ahnak2 (titin) in Xenopus tropicalis

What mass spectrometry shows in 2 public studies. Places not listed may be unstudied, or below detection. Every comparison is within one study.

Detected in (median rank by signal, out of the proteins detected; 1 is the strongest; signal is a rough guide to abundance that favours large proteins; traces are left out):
stratum corneum [rank 20 of 290 (1 study)]
toe tip [rank 150 of 2300 (1 study)]
back skin [rank 300 of 2100 (1 study)]
toe tip with claw [rank 880 of 2100 (1 study)]

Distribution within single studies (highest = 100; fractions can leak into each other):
toe tip 100, back skin 48, toe tip with claw 11

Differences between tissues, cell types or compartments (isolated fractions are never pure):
clawed inner toe tips vs back skin, in Xenopus tropicalis: 4.6x lower (n=3)